# Proteome of whole wild-type Arabidopsis thaliana Col-0 plants grown with a normal carbon supply [1-328 of 4932]

Whole Arabidopsis thaliana plants of the Col-0 wild type were grown under normal, carbon-sufficient conditions and their total protein was measured. These plants served as the unstarved reference for a study of how ATG8 family proteins and other core autophagy components support nutrient recycling during starvation.

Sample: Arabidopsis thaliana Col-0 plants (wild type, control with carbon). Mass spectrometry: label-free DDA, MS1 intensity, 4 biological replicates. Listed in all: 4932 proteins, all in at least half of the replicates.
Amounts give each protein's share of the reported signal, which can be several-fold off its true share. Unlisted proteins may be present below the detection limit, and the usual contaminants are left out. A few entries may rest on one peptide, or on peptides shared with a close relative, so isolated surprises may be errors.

rank,gene,description,share (%)
1,rbcL,Ribulose bisphosphate carboxylase large chain,7
2,RBCS-1A,"Ribulose bisphosphate carboxylase small subunit 1A, chloroplastic",4.2
3,MS1,5-methyltetrahydropteroyltriglutamate--homocysteine methyltransferase 1,2.3
4,GAPC2,"Glyceraldehyde-3-phosphate dehydrogenase GAPC2, cytosolic",2.2
5,At1g07940,Elongation factor 1-alpha,0.99
6,SAHH1,Adenosylhomocysteinase 1,0.94
7,LOS1,Elongation factor 2,0.9
8,FBA8,"Fructose-bisphosphate aldolase 8, cytosolic",0.86
9,CAT3,Catalase-3,0.84
10,RBCS-3B,"Ribulose bisphosphate carboxylase small subunit 3B, chloroplastic",0.72
11,RCA,"Ribulose bisphosphate carboxylase/oxygenase activase, chloroplastic",0.71
12,HSP70-1,Heat shock 70 kDa protein 1,0.66
13,TKL-1,"Transketolase-1, chloroplastic",0.66
14,MDH1,"Malate dehydrogenase 1, cytoplasmic",0.64
15,HSP90-2,Heat shock protein 90-2,0.58
16,CPN60A1,"Chaperonin 60 subunit alpha 1, chloroplastic",0.52
17,ENO2,Bifunctional enolase 2/transcriptional activator,0.52
18,CTIMC,"Triosephosphate isomerase, cytosolic",0.52
19,PGK1,"Phosphoglycerate kinase 1, chloroplastic",0.48
20,CICDH,Cytosolic isocitrate dehydrogenase [NADP],0.48
21,CPN60B2,"Chaperonin 60 subunit beta 2, chloroplastic",0.47
22,METK4,S-adenosylmethionine synthase 4,0.44
23,AT5G62700.1,tubulin beta chain 3,0.41
24,GRF1,14-3-3-like protein GF14 chi,0.4
25,GLT1,"Glutamate synthase 1 [NADH], chloroplastic",0.39
26,FBA2,"Fructose-bisphosphate aldolase 2, chloroplastic",0.38
27,APX1,"L-ascorbate peroxidase 1, cytosolic",0.38
28,GAPA1,"Glyceraldehyde-3-phosphate dehydrogenase GAPA1, chloroplastic",0.37
29,ARP1,Large ribosomal subunit protein uL3z,0.37
30,PPC1,Phosphoenolpyruvate carboxylase 1,0.37
31,CLPC1,"Chaperone protein ClpC1, chloroplastic",0.36
32,At1g04820,"TORTIFOLIA 2, tubulin alpha-4 chain",0.36
33,TRX3,Thioredoxin H3,0.35
34,GSTF9,Glutathione S-transferase F9,0.34
35,GAPB,"Glyceraldehyde-3-phosphate dehydrogenase GAPB, chloroplastic",0.34
36,GLN2,"Glutamine synthetase, chloroplastic/mitochondrial",0.32
37,At3g58610,"Ketol-acid reductoisomerase, chloroplastic",0.32
38,PGK3,"Phosphoglycerate kinase 3, cytosolic",0.31
39,At5g08680,"ATP synthase subunit beta-3, mitochondrial",0.3
40,RPS4D,Small ribosomal subunit protein eS4x,0.29
41,MDAR5,"Monodehydroascorbate reductase, chloroplastic/mitochondrial",0.29
42,CPN20,"20 kDa chaperonin, chloroplastic",0.28
43,AAC1,"ADP,ATP carrier protein 1, mitochondrial",0.28
44,GSTF2,Glutathione S-transferase F2,0.28
45,RPL7AA,Large ribosomal subunit protein eL8z,0.27
46,RPSaA,Small ribosomal subunit protein uS2z,0.27
47,RPL4A,Large ribosomal subunit protein uL4z,0.27
48,ACT2,Actin-2,0.27
49,TUFA,"Elongation factor Tu, chloroplastic",0.26
50,NSP1,Thiohydroximate-O-sulfate sulfur/sulfate-lyase (nitrile-forming) NSP1,0.26
51,ANN1,Annexin D1,0.26
52,RACK1A,Small ribosomal subunit protein RACK1z,0.26
53,ADK1,Adenosine kinase 1,0.26
54,GSTF10,Glutathione S-transferase F10,0.25
55,RPS18A,Small ribosomal subunit protein uS13z/uS13y/uS13x,0.25
56,RPL7B,Large ribosomal subunit protein uL30y,0.25
57,BCA2,"Beta carbonic anhydrase 2, chloroplastic",0.24
58,RPL9B,Large ribosomal subunit protein uL6z/uL6y,0.24
59,FSD1,"Superoxide dismutase [Fe] 1, chloroplastic",0.24
60,ASP2,"Aspartate aminotransferase, cytoplasmic isozyme 1",0.24
61,HSP90-5,"Heat shock protein 90-5, chloroplastic",0.23
62,RPS9B,Small ribosomal subunit protein uS4z,0.23
63,At4g23670,Bet v I/Major latex protein domain-containing protein,0.23
64,HSP70-6,"Heat shock 70 kDa protein 6, chloroplastic",0.23
65,CHC1,Clathrin heavy chain 1,0.22
66,RPS3B,Small ribosomal subunit protein uS3y,0.22
67,SHM4,Serine hydroxymethyltransferase 4,0.22
68,UGP2,UTP--glucose-1-phosphate uridylyltransferase 2,0.22
69,PGM1,"2,3-bisphosphoglycerate-independent phosphoglycerate mutase 1",0.22
70,RPS2C,Small ribosomal subunit protein uS5x,0.22
71,RPL18AB,Large ribosomal subunit protein eL20y,0.22
72,ACO3,"Aconitate hydratase 3, mitochondrial",0.22
73,GSTU20,Glutathione S-transferase U20,0.22
74,RPS8A,Small ribosomal subunit protein eS8z,0.21
75,CORI3,Cystine lyase CORI3,0.21
76,GLU1,"Ferredoxin-dependent glutamate synthase 1, chloroplastic/mitochondrial",0.21
77,atpB,"ATP synthase subunit beta, chloroplastic",0.21
78,NAI2,TSA1-like protein,0.21
79,CDC48A,Cell division control protein 48 homolog A,0.21
80,PGD3,"6-phosphogluconate dehydrogenase, decarboxylating 3, chloroplastic",0.21
81,RPS27AB,Ubiquitin-ribosomal protein eS31y fusion protein,0.21
82,RGP2,UDP-arabinopyranose mutase 2,0.2
83,PPC2,Phosphoenolpyruvate carboxylase 2,0.2
84,MS2,5-methyltetrahydropteroyltriglutamate--homocysteine methyltransferase 2,0.2
85,TIF4A-2,Eukaryotic initiation factor 4A-2,0.2
86,AAE3,Oxalate--CoA ligase,0.2
87,CYP20-3,"Peptidyl-prolyl cis-trans isomerase CYP20-3, chloroplastic",0.2
88,ACT7,Actin-7,0.2
89,NIR1,"Ferredoxin--nitrite reductase, chloroplastic",0.19
90,CYP18-4,Peptidyl-prolyl cis-trans isomerase CYP18-4,0.19
91,RPL15A,Large ribosomal subunit protein eL15z,0.19
92,RPL8A,Large ribosomal subunit protein uL2z,0.18
93,RPL11A,Large ribosomal subunit protein uL5z,0.18
94,NDK1,Nucleoside diphosphate kinase 1,0.18
95,ASP5,"Aspartate aminotransferase, chloroplastic",0.18
96,VHA-A,V-type proton ATPase catalytic subunit A,0.18
97,RPL23A,Large ribosomal subunit protein uL14x/uL14z/uL14y,0.18
98,AT5G13420.1,"Glc-hypersensitive mutant 2, transaldolase 2",0.18
99,At2g07698,"ATP synthase subunit alpha, mitochondrial",0.18
100,RPS13A,Small ribosomal subunit protein uS15z,0.18
101,RPL5A,Large ribosomal subunit protein uL18z,0.17
102,BAS1,"2-Cys peroxiredoxin BAS1, chloroplastic",0.17
103,LAP1,Leucine aminopeptidase 1,0.17
104,RPS3AA,Small ribosomal subunit protein eS1z,0.17
105,SIR,"Assimilatory sulfite reductase (ferredoxin), chloroplastic",0.17
106,CYSC1,"Bifunctional L-3-cyanoalanine synthase/cysteine synthase C1, mitochondrial",0.17
107,OASA1,Cysteine synthase 1,0.17
108,GLO2,Glycolate oxidase 2,0.17
109,DHAR1,"Glutathione S-transferase DHAR1, mitochondrial",0.17
110,RPL13B,Large ribosomal subunit protein eL13z,0.16
111,MDAR1,"Monodehydroascorbate reductase 1, peroxisomal",0.16
112,RPS6B,Small ribosomal subunit protein eS6y,0.16
113,At1g57720,Probable elongation factor 1-gamma 2,0.16
114,RPL6C,Large ribosomal subunit protein eL6x,0.16
115,RPS5B,Small ribosomal subunit protein uS7y,0.16
116,HSP70-14,Heat shock 70 kDa protein 14,0.16
117,At3g47520,"Malate dehydrogenase, chloroplastic",0.16
118,RPL14B,Large ribosomal subunit protein eL14y,0.16
119,RPL12A,Large ribosomal subunit protein bL12cz,0.16
120,METK3,S-adenosylmethionine synthase 3,0.16
121,NIT1,Nitrilase 1,0.15
122,At1g53240,"Malate dehydrogenase 1, mitochondrial",0.15
123,RPP2B,Large ribosomal subunit protein P2y,0.15
124,BIP2,Heat shock 70 kDa protein BIP2,0.15
125,RPS16A,Small ribosomal subunit protein uS9z,0.15
126,RPL18C,Large ribosomal subunit protein eL18x,0.15
127,RPS11A,Small ribosomal subunit protein uS17z,0.15
128,TGG1,Myrosinase 1,0.15
129,CYP19-1,Peptidyl-prolyl cis-trans isomerase CYP19-1,0.15
130,PSBO2,"Oxygen-evolving enhancer protein 1-2, chloroplastic",0.15
131,At1g32060,"Phosphoribulokinase, chloroplastic",0.15
132,LOX2,"Lipoxygenase 2, chloroplastic",0.15
133,RAN1,GTP-binding nuclear protein Ran-1,0.14
134,PLDALPHA1,Phospholipase D alpha 1,0.14
135,At2g31390,Probable fructokinase-1,0.14
136,GLDP1,"Glycine dehydrogenase (decarboxylating) 1, mitochondrial",0.14
137,GGAT1,Glutamate--glyoxylate aminotransferase 1,0.14
138,At1g23190,"Probable phosphoglucomutase, cytoplasmic 1",0.13
139,RPL27C,Large ribosomal subunit protein eL27x,0.13
140,NADP-ME2,NADP-dependent malic enzyme 2,0.13
141,PDIL1-1,Protein disulfide isomerase-like 1-1,0.13
142,RBG7,Glycine-rich RNA-binding protein 7,0.13
143,CARB,"Carbamoyl phosphate synthase arginine-specific large chain, chloroplastic",0.13
144,RPP0B,Large ribosomal subunit protein uL10y,0.13
145,RPS15AA,Small ribosomal subunit protein uS8z/uS8w,0.13
146,TCTP1,Translationally-controlled tumor protein 1,0.13
147,At3g19508,LYR motif-containing protein At3g19508,0.13
148,At1g30230,Elongation factor 1-delta 1,0.13
149,At2g33210,"Chaperonin CPN60-like 1, mitochondrial",0.13
150,PSBP1,"Oxygen-evolving enhancer protein 2-1, chloroplastic",0.12
151,PSBQ1,"Oxygen-evolving enhancer protein 3-1, chloroplastic",0.12
152,RPL10C,Large ribosomal subunit protein uL16x,0.12
153,ADH2,Alcohol dehydrogenase class-3,0.12
154,RPL27AB,Large ribosomal subunit protein uL15y,0.12
155,GSTU19,Glutathione S-transferase U19,0.12
156,At1g52810,2-oxoglutarate (2OG) and Fe(II)-dependent oxygenase superfamily protein,0.12
157,PGDH1,"D-3-phosphoglycerate dehydrogenase 1, chloroplastic",0.12
158,HEMC,"Porphobilinogen deaminase, chloroplastic",0.12
159,At3g55800,"Sedoheptulose-1,7-bisphosphatase, chloroplastic",0.12
160,atpA,"ATP synthase subunit alpha, chloroplastic",0.12
161,IIL1,"3-isopropylmalate dehydratase large subunit, chloroplastic",0.12
162,FBA6,"Fructose-bisphosphate aldolase 6, cytosolic",0.12
163,MTHFR1,Methylenetetrahydrofolate reductase (NADH) 1,0.12
164,GDCST,"Aminomethyltransferase, mitochondrial",0.12
165,ASN2,Asparagine synthetase [glutamine-hydrolyzing] 2,0.12
166,ADH1,Alcohol dehydrogenase class-P,0.12
167,RPS7C,Small ribosomal subunit protein eS7x,0.12
168,TSN2,Ribonuclease TUDOR 2,0.11
169,ACO1,Aconitate hydratase 1,0.11
170,PSBQ2,"Oxygen-evolving enhancer protein 3-2, chloroplastic",0.11
171,GDH2,Glutamate dehydrogenase 2,0.11
172,APA1,Aspartic proteinase A1,0.11
173,TPP2,Tripeptidyl-peptidase 2,0.11
174,RPI3,"Probable ribose-5-phosphate isomerase 3, chloroplastic",0.11
175,RPL13AA,Large ribosomal subunit protein uL13z,0.11
176,FBA3,"Fructose-bisphosphate aldolase 3, chloroplastic",0.11
177,RHM1,"Trifunctional UDP-glucose 4,6-dehydratase/UDP-4-keto-6-deoxy-D-glucose 3,5-epimerase/UDP-4-keto-L-rhamnose-reductase RHM1",0.11
178,HSP70-9,"Heat shock 70 kDa protein 9, mitochondrial",0.11
179,RPS19A,Small ribosomal subunit protein eS19z,0.11
180,RPL22B,Large ribosomal subunit protein eL22z,0.11
181,GLX1,Lactoylglutathione lyase GLX1,0.11
182,PRXIIE,"Peroxiredoxin-2E, chloroplastic",0.1
183,GSTF8,"Glutathione S-transferase F8, chloroplastic",0.1
184,At2g20420,"Succinate--CoA ligase [ADP-forming] subunit beta, mitochondrial",0.1
185,CHLI1,"Magnesium-chelatase subunit ChlI-1, chloroplastic",0.1
186,RPL17A,Large ribosomal subunit protein uL22z,0.1
187,ALDH2B7,"Aldehyde dehydrogenase family 2 member B7, mitochondrial",0.1
188,ASP1,"Aspartate aminotransferase, mitochondrial",0.1
189,RPS17B,Small ribosomal subunit protein eS17y,0.1
190,RPS20B,Small ribosomal subunit protein uS10y,0.1
191,RPL10AA,Large ribosomal subunit protein uL1z,0.099
192,OMT1,Flavone 3'-O-methyltransferase 1,0.099
193,At3g52990,Pyruvate kinase,0.099
194,ACO2,1-aminocyclopropane-1-carboxylate oxidase 2,0.098
195,VHA-B1,V-type proton ATPase subunit B1,0.097
196,OASB,"Cysteine synthase, chloroplastic/chromoplastic",0.097
197,UBA1,Ubiquitin-activating enzyme E1 1,0.096
198,APM1,Aminopeptidase M1,0.096
199,CPEFG,"Elongation factor G, chloroplastic",0.096
200,RPS12C,Small ribosomal subunit protein eS12y,0.096
201,FDH1,"Formate dehydrogenase, chloroplastic/mitochondrial",0.096
202,MPA1,Puromycin-sensitive aminopeptidase,0.095
203,RPL23AA,Large ribosomal subunit protein uL23z,0.095
204,GSA1,"Glutamate-1-semialdehyde 2,1-aminomutase 1, chloroplastic",0.094
205,At2g21390,Coatomer subunit alpha-2,0.094
206,LPD1,"Dihydrolipoyl dehydrogenase 1, mitochondrial",0.094
207,ALAAT1,"Alanine aminotransferase 1, mitochondrial",0.093
208,RPL32A,Large ribosomal subunit protein eL32z,0.093
209,YchF1,Obg-like ATPase 1,0.093
210,At4g23680,Bet v I/Major latex protein domain-containing protein,0.093
211,RPS14A,Small ribosomal subunit protein uS11z,0.092
212,MLP329,MLP-like protein 329,0.092
213,CAC2,"Biotin carboxylase, chloroplastic",0.091
214,IMDH1,"3-isopropylmalate dehydrogenase 1, chloroplastic",0.09
215,PETs,"Polyprotein of EF-Ts, chloroplastic",0.089
216,GSH1,"Glutamate--cysteine ligase, chloroplastic",0.089
217,PREP1,"Presequence protease 1, chloroplastic/mitochondrial",0.089
218,RPS25E,Small ribosomal subunit protein eS25w,0.088
219,HSP90-7,Endoplasmin homolog,0.088
220,At3g45190,SIT4 phosphatase-associated family protein,0.087
221,MLP34,MLP-like protein 34,0.087
222,THFS,Formate--tetrahydrofolate ligase,0.087
223,ABCG29,ABC transporter G family member 29,0.087
224,At5g19510,Elongation factor 1-beta 2,0.086
225,CYP18-3,Peptidyl-prolyl cis-trans isomerase CYP18-3,0.085
226,HOL1,Thiocyanate methyltransferase 1,0.085
227,PPA6,"Soluble inorganic pyrophosphatase 6, chloroplastic",0.085
228,GRF10,14-3-3-like protein GF14 epsilon,0.085
229,GRF3,14-3-3-like protein GF14 psi,0.085
230,At1g09310,SVB-like,0.085
231,RBCS-1B,"Ribulose bisphosphate carboxylase small subunit 1B, chloroplastic",0.084
232,CP31A,"31 kDa ribonucleoprotein, chloroplastic",0.083
233,RPL21A,Large ribosomal subunit protein eL21z/eL21y,0.083
234,At1g29880,"Glycine--tRNA ligase, mitochondrial 1",0.083
235,DAP,"LL-diaminopimelate aminotransferase, chloroplastic",0.082
236,GAD2,Glutamate decarboxylase 2,0.082
237,NDPK3,"Nucleoside diphosphate kinase III, chloroplastic/mitochondrial",0.082
238,PFP-ALPHA1,Pyrophosphate--fructose 6-phosphate 1-phosphotransferase subunit alpha 1,0.082
239,AT1G10630.2,ADP-ribosylation factor A1F,0.082
240,PGD2,"6-phosphogluconate dehydrogenase, decarboxylating 2",0.082
241,AT5G19770.1,tubulin alpha-3,0.08
242,GLO1,Glycolate oxidase 1,0.08
243,GAPC1,"Glyceraldehyde-3-phosphate dehydrogenase GAPC1, cytosolic",0.08
244,MDAR2,Monodehydroascorbate reductase 2,0.08
245,RPL30C,Large ribosomal subunit protein eL30x,0.08
246,SCPL49,Serine carboxypeptidase-like 49,0.079
247,THI1,"Thiamine thiazole synthase, chloroplastic",0.079
248,RPL6A,Large ribosomal subunit protein eL6z,0.079
249,At3g12390,Nascent polypeptide-associated complex subunit alpha-like protein 1,0.078
250,rps3,Small ribosomal subunit protein uS3c,0.078
251,GLN1-2,Glutamine synthetase cytosolic isozyme 1-2,0.078
252,PSAT1,"Phosphoserine aminotransferase 1, chloroplastic",0.078
253,RPN1A,26S proteasome non-ATPase regulatory subunit 2 homolog A,0.078
254,RH3,"DEAD-box ATP-dependent RNA helicase 3, chloroplastic",0.077
255,RPL26A,Large ribosomal subunit protein uL24z,0.077
256,HSP70-3,Heat shock 70 kDa protein 3,0.077
257,RPS26C,Small ribosomal subunit protein eS26x,0.077
258,FOLD2,Bifunctional protein FolD 2,0.076
259,HPR,"Glycerate dehydrogenase HPR, peroxisomal",0.075
260,COR47,Dehydrin COR47,0.074
261,MLP423,MLP-like protein 423,0.074
262,AXS1,UDP-D-apiose/UDP-D-xylose synthase 1,0.074
263,PKP1,"Plastidial pyruvate kinase 1, chloroplastic",0.074
264,UGD3,UDP-glucose 6-dehydrogenase 3,0.073
265,SHM1,"Serine hydroxymethyltransferase 1, mitochondrial",0.073
266,At1g09620,"Leucine--tRNA ligase, cytoplasmic",0.073
267,At3g13860,"Chaperonin CPN60-like 2, mitochondrial",0.073
268,RPL13AB,Large ribosomal subunit protein uL13y,0.073
269,CCT3,T-complex protein 1 subunit gamma,0.072
270,APS1,"ATP sulfurylase 1, chloroplastic",0.072
271,CPN60,"Chaperonin CPN60, mitochondrial",0.072
272,P23-1,Co-chaperone protein p23-1,0.071
273,PFP-BETA1,Pyrophosphate--fructose 6-phosphate 1-phosphotransferase subunit beta 1,0.071
274,RPL37AC,Large ribosomal subunit protein eL43y,0.071
275,ACLB-2,ATP-citrate synthase beta chain protein 2,0.07
276,RFNR1,"Ferredoxin--NADP reductase, root isozyme 1, chloroplastic",0.07
277,At5g11200,homolog of human UAP56 b,0.07
278,PAB8,Polyadenylate-binding protein 8,0.07
279,EBP1,ERBB-3 BINDING PROTEIN 1,0.07
280,PBP1,PYK10-binding protein 1,0.07
281,GRF6,14-3-3-like protein G-BOX factor 14 lambda,0.07
282,RPN3A,26S proteasome non-ATPase regulatory subunit 3 homolog A,0.069
283,NTR2,Thioredoxin reductase 2,0.069
284,FBA1,"Fructose-bisphosphate aldolase 1, chloroplastic",0.069
285,RPL1,Large ribosomal subunit protein uL1c,0.069
286,LHCB1.3,"Chlorophyll a-b binding protein 1, chloroplastic",0.069
287,CCaP1,Cytosolic calcium-binding protein 1,0.068
288,CSY4,"Citrate synthase 4, mitochondrial",0.068
289,At5g28840,"GDP-mannose 3,5-epimerase",0.068
290,At4g34450,Coatomer subunit gamma,0.068
291,DJ1F,DJ-1 protein homolog F,0.067
292,CCT8,T-complex protein 1 subunit theta,0.067
293,CCT4,T-complex protein 1 subunit delta,0.067
294,MPT3,"Mitochondrial phosphate carrier protein 3, mitochondrial",0.067
295,rps4,Small ribosomal subunit protein uS4c,0.067
296,DHAD,"Dihydroxy-acid dehydratase, chloroplastic",0.067
297,PAL1,Phenylalanine ammonia-lyase 1,0.067
298,PRXIIB,Peroxiredoxin-2B,0.066
299,RPL4D,Large ribosomal subunit protein uL4y,0.066
300,PCAP1,Plasma membrane-associated cation-binding protein 1,0.066
301,GRF2,14-3-3-like protein GF14 omega,0.066
302,RPL34B,Large ribosomal subunit protein eL34y,0.065
303,CSLD2,Cellulose synthase-like protein D2,0.065
304,ML3,MD-2-related lipid-recognition protein 3,0.064
305,CFBP1,"Fructose-1,6-bisphosphatase 1, chloroplastic",0.064
306,LYSA2,"Diaminopimelate decarboxylase 2, chloroplastic",0.064
307,GSL-OH,Probable 2-oxoacid dependent dioxygenase,0.064
308,DXS,"1-deoxy-D-xylulose-5-phosphate synthase, chloroplastic",0.064
309,At3g55410,"2-oxoglutarate dehydrogenase, E1 subunit-like protein",0.064
310,NMT1,Phosphoethanolamine N-methyltransferase 1,0.064
311,CCOAOMT1,Caffeoyl-CoA O-methyltransferase 1,0.063
312,UXS3,UDP-glucuronic acid decarboxylase 3,0.063
313,CCT2,T-complex protein 1 subunit beta,0.063
314,MLP328,MLP-like protein 328,0.063
315,At2g32240,PAMP-INDUCED COILED COIL,0.063
316,PGM2,"Probable 2,3-bisphosphoglycerate-independent phosphoglycerate mutase 2",0.063
317,PDH2,"Pyruvate dehydrogenase E1 component subunit beta-1, mitochondrial",0.062
318,CCT7,T-complex protein 1 subunit eta,0.062
319,PKP2,Plastidial pyruvate kinase 2,0.062
320,RPS1,Small ribosomal subunit protein bS1c,0.061
321,CAT2,Catalase-2,0.06
322,BCA1,"Beta carbonic anhydrase 1, chloroplastic",0.06
323,RPL35D,Large ribosomal subunit protein uL29w,0.06
324,RPS23A,Small ribosomal subunit protein uS12z,0.06
325,RBG8,Glycine-rich RNA-binding protein 8,0.059
326,RGP1,UDP-arabinopyranose mutase 1,0.059
327,IPP2,"Isopentenyl-diphosphate Delta-isomerase II, chloroplastic",0.059
328,CCT6A,T-complex protein 1 subunit zeta 1,0.059

Both Rubisco subunits lead the list, as expected for photosynthetic tissue, followed by cytosolic methionine synthase and glyceraldehyde-3-phosphate dehydrogenase. Calvin cycle enzymes, chaperonins, translation factors and glycolytic enzymes fill most of the top ranks.